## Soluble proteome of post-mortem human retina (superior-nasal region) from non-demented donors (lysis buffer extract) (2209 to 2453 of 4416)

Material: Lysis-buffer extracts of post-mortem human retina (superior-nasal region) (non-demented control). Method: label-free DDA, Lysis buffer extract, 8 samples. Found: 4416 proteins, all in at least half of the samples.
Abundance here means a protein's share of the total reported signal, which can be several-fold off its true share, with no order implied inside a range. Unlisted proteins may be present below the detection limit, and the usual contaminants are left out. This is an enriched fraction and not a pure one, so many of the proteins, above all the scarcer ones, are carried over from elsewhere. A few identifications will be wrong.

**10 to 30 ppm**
ABHD12: known location: endoplasmic reticulum; ACBD3: known location: Golgi and mitochondrion; ACOT13: known location: cytoplasm and cytosol; ACSL1: known location: mitochondrion and peroxisome; ADRM1: known location: cytoplasm and nucleus; AGFG1: known location: nucleus and cytoplasmic vesicle; AGK: known location: mitochondrion; AK4: known location: mitochondrion; AKAP5: known location: postsynaptic recycling endosome membrane and cell projection; ALCAM: known location: cell membrane and cell projection; ANKRD46: known location: membrane; ANXA11: known location: cytoplasm and melanosome; AP3D1: known location: cytoplasm and Golgi; APLP1: known location: cell membrane and cytoplasm; APOC3: known location: secreted; APOO: known location: mitochondrion and secreted; ARSA: known location: endoplasmic reticulum and lysosome; ASAP1: known location: cytoplasm and membrane; ATP2C1: known location: Golgi; ATP6AP1: known location: endoplasmic reticulum and cytoplasmic vesicle; B3GAT3: known location: Golgi.
BCKDHB: known location: mitochondrion; BGN: known location: secreted and extracellular space; BLVRA: known location: cytoplasm and cytosol; BTF3: known location: cytoplasm and nucleus; C4B: known location: secreted and synapse; C5: known location: secreted and target cell membrane; CACNA1E: known location: membrane; CD55: known location: cell membrane and secreted; CDK2AP2: known location: cytoplasm and nucleus; CHGA: known location: secreted and cytoplasmic vesicle; CHID1: known location: secreted and lysosome; CHMP2A: known location: late endosome membrane and nucleus; CISD2: known location: endoplasmic reticulum and mitochondrion; CKAP5: known location: cytoplasm and cytoskeleton; CLNS1A: known location: cytoplasm and cytosol; CLSTN1: known location: postsynaptic cell membrane and endoplasmic reticulum; CNTNAP4: known location: presynaptic cell membrane; COL14A1: known location: secreted and extracellular space; COL18A1: known location: secreted and extracellular space; COL1A2: known location: secreted and extracellular space; COL2A1: known location: secreted and extracellular space.
COMTD1: known location: membrane; COX7A2L: known location: mitochondrion; CPA6: known location: secreted and extracellular space; CPE: known location: cytoplasmic vesicle and secretory vesicle; CRELD2: known location: endoplasmic reticulum; CRTAC1: known location: secreted and extracellular space; CTNND1: known location: cell junction and adherens junction; CYB5A: known location: endoplasmic reticulum and microsome membrane; DCAF7: known location: cytoplasm and nucleus; DCTN5: known location: cytoplasm and cytoskeleton; DDI2: known location: cytoplasm and cytosol; DDOST: known location: endoplasmic reticulum; DDX6: known location: cytoplasm and p-body; DHRS7: known location: endoplasmic reticulum; DHX30: known location: cytoplasm and mitochondrion; DNAJA1: known location: membrane and cytoplasm; DNAJB1: known location: cytoplasm and nucleus; DUSP3: known location: nucleus and cytoplasm; EEF1A2: known location: endoplasmic reticulum; EHD4: known location: early endosome membrane and recycling endosome membrane; EIF2S1: known location: cytoplasm and stress granule.
EIF4A1: known location: cytoplasm and perinuclear region; EIF6: known location: cytoplasm and nucleus; ENDOD1: known location: secreted; ERC2: known location: cytoplasm and synapse; FAM114A2; FDX2: known location: mitochondrion; FGGY; FUCA1: known location: lysosome; FUCA2: known location: secreted; GCDH: known location: mitochondrion; GJA1: known location: cell membrane and cell junction; GLRX: known location: cytoplasm; GNA11: known location: cell membrane and cytoplasm; GNG12: known location: cell membrane; GNG5: known location: cell membrane; GOLGB1: known location: Golgi; GOSR2: known location: Golgi and endoplasmic reticulum; GRSF1: known location: mitochondrion and cytoplasm; H1-5: known location: nucleus and chromosome; H2AC21: known location: nucleus and chromosome; HAPLN1: known location: secreted and extracellular space.
HAPLN2: known location: secreted and extracellular space; HARS2: known location: mitochondrion; HCLS1: known location: membrane and cytoplasm; HDGFL2: known location: nucleus and cytoplasm; HIP1: known location: cytoplasm and nucleus; HMGCL: known location: mitochondrion and peroxisome; HOMER1: known location: cytoplasm and postsynaptic density; HPD: known location: cytoplasm and endoplasmic reticulum; HRG: known location: secreted; HUWE1: known location: cytoplasm and nucleus; ICAM1: known location: membrane; IDS: known location: lysosome; IGHV3OR16-9; IGKV3D-11: known location: secreted and cell membrane; INPP5A: known location: cell membrane and cell projection; ISOC2: known location: cytoplasm and nucleus; IST1: known location: cytoplasmic vesicle and cytoplasm; ITGA6: known location: cell membrane; JPT2: known location: cytoplasm and nucleus; LCMT1; LCP1: known location: cytoplasm and cytoskeleton.
LCTL: known location: endoplasmic reticulum; LGALS8: known location: cytoplasmic vesicle and cytoplasm; LMAN2L: known location: endoplasmic reticulum and Golgi; LRRFIP2; LYRM7: known location: mitochondrion; MANF: known location: secreted and endoplasmic reticulum; MAP1LC3A: known location: cytoplasmic vesicle and autophagosome membrane; MAP2K1: known location: cytoplasm and cytoskeleton; MAP7D1: known location: cytoplasm and cytoskeleton; MAP7D2: known location: cytoplasm and cytoskeleton; MCCC1: known location: mitochondrion; MFF: known location: mitochondrion and peroxisome; Mgu: known location: cytoplasm and cytosol; MICAL3: known location: cytoplasm and cell cortex; MRI1: known location: nucleus and cytoplasm; MT-ATP8: known location: mitochondrion; MT3; MTSS2: known location: cytoplasm and cell projection; MTX2: known location: mitochondrion; MYL12B; MYLK: known location: cytoplasm and cell projection.
NACA: known location: cytoplasm and nucleus; NCS1: known location: Golgi and postsynaptic density; NDRG4: known location: cytoplasm and cytosol; NDUFA3: known location: mitochondrion; NDUFA8: known location: mitochondrion; NDUFAF3: known location: nucleus and mitochondrion; NDUFB10: known location: mitochondrion; NDUFB6: known location: mitochondrion; NDUFB8: known location: mitochondrion; NDUFS8: known location: mitochondrion; NIPSNAP1: known location: mitochondrion; NPTX1: known location: secreted and cytoplasmic vesicle; NPTXR: known location: membrane; NUDT4: known location: cytoplasm; NUP62: known location: nucleus and nuclear pore complex; NUP93: known location: nucleus and nuclear pore complex; PAIP1: known location: cytoplasm; PAK1: known location: cytoplasm and cell junction; PAXX: known location: nucleus and chromosome; PCDH1: known location: cell junction and cell membrane; PCDH9: known location: cell membrane.
PDCD4: known location: nucleus and cytoplasm; PDE12: known location: mitochondrion; PDE6C: known location: cell membrane; PDE6G; PDS5A: known location: nucleus; PDYN: known location: secreted; PEF1: known location: cytoplasm and endoplasmic reticulum; PI16: known location: secreted; PKIG; PLPP3: known location: cell membrane and basolateral cell membrane; PLXNA1: known location: cell membrane; PML: known location: nucleus and nucleoplasm; PMPCA: known location: mitochondrion; PODXL2: known location: membrane; PPFIA3: known location: cytoplasm and cytoplasmic vesicle; PPID: known location: cytoplasm and nucleus; PPME1; PPP1CA: known location: cytoplasm and nucleus; PPP1R14B: known location: cytoplasm; PPP1R9B: known location: cytoplasm and cytoskeleton; PPP6C: known location: mitochondrion and cytoplasm.
PREB: known location: endoplasmic reticulum and nucleus; PRELP: known location: secreted and extracellular space; PRNP: known location: cell membrane and Golgi; PRR36; PRTFDC1; PSMD12; PTDSS2: known location: endoplasmic reticulum; PUDP; RAB3B: known location: cell membrane and Golgi; RAB3C: known location: cell membrane; RAB4B: known location: cell membrane and early endosome membrane; RAB5B: known location: cell membrane and early endosome membrane; RAB6A: known location: Golgi and cytoplasmic vesicle; RAB6B: known location: Golgi and endoplasmic reticulum; RANBP2: known location: nucleus and nuclear pore complex; RBBP7: known location: nucleus; RBM39: known location: nucleus; RGS9: known location: membrane; RHOB: known location: late endosome membrane and cell membrane; RMDN3: known location: mitochondrion and cytoplasm; RNASE1: known location: secreted.
RPA3: known location: nucleus; RPL23: known location: cytoplasm; RPL32: known location: cytoplasm; RPS15: known location: cytoplasm; SACM1L: known location: endoplasmic reticulum and Golgi; SDF4: known location: Golgi and cytoplasm; SEC23A: known location: cytoplasmic vesicle and copii-coated vesicle membrane; SELENOM: known location: cytoplasm and perinuclear region; SEPTIN11: known location: cytoplasm and cytoskeleton; SEPTIN5: known location: cytoplasm and cytoskeleton; SEPTIN6: known location: cytoplasm and cytoskeleton; SF3B5: known location: nucleus; SH3BGRL2: known location: nucleus; SIAE: known location: lysosome and cytoplasm; SIRT2: known location: nucleus and cytoplasm; SLC16A3: known location: cell membrane and basolateral cell membrane; SLC1A2: known location: cell membrane; SLC27A2: known location: endoplasmic reticulum and peroxisome; SLC4A10: known location: basolateral cell membrane and apical cell membrane; SMARCA5: known location: nucleus and chromosome; SMU1: known location: cytoplasm and nucleus.
SNX15: known location: cytoplasm and membrane; SNX3: known location: early endosome and cytoplasmic vesicle; SORBS3: known location: cell junction and cytoplasm; SPARCL1: known location: secreted and extracellular space; SPCS3: known location: endoplasmic reticulum; SPON1: known location: secreted and extracellular space; SPR: known location: cytoplasm; SPTA1: known location: cytoplasm and cytoskeleton; SRA1: known location: nucleus and cytoplasm; SRRT: known location: nucleus and nucleoplasm; SRSF3: known location: nucleus and cytoplasm; SRSF6: known location: nucleus; STX4: known location: cell membrane and cell projection; SUGT1: known location: cytoplasm and nucleus; SUPT5H: known location: nucleus; SYT7: known location: cell membrane and presynaptic cell membrane; TCERG1: known location: nucleus; THTPA: known location: cytoplasm; TIAL1: known location: nucleus and cytoplasm; TMCC2: known location: endoplasmic reticulum; TMED9: known location: endoplasmic reticulum and Golgi.
TTYH1: known location: cell membrane; TUBAL3: known location: cytoplasm and cytoskeleton; TWF2: known location: cytoplasm and cytoskeleton; UQCRQ: known location: mitochondrion; USP14: known location: cytoplasm and cell membrane; VPS25: known location: cytoplasm and endosome membrane; VPS45: known location: Golgi and endosome membrane; VPS53: known location: Golgi and endosome membrane; WASHC3: known location: early endosome; XPO1: known location: cytoplasm and nucleus; XPO7: known location: cytoplasm and nucleus; ZFR: known location: nucleus and cytoplasm; ZNF385A: known location: cytoplasm and nucleus; ZNF787: known location: nucleus.